**N-Succinylglutamic acid**

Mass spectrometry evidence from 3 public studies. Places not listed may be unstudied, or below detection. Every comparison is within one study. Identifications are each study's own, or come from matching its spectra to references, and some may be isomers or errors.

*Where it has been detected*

- cultured cells (Escherichia coli): 1 study
- cultured cells (Trypanosoma brucei brucei): 1 study

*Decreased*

- atovaquone vs DMSO — trophozoite-stage Plasmodium falciparum 3D7 parasites in cultured human red blood cells — 2.3-fold (n=4)
- MMV000073 vs DMSO — trophozoite-stage Plasmodium falciparum 3D7 parasites in cultured human red blood cells — 2.4-fold (n=4)
- MMV397264 vs DMSO — trophozoite-stage Plasmodium falciparum 3D7 parasites in cultured human red blood cells — 2.3-fold (n=4)
- OSM-S-313 vs DMSO — trophozoite-stage Plasmodium falciparum 3D7 parasites in cultured human red blood cells — 2.6-fold (n=4)
- MIPS15 (1 µM, 5 h) vs DMSO — cultured bloodstream-form Trypanosoma brucei brucei strain 427 cells — 2.7-fold (n=4)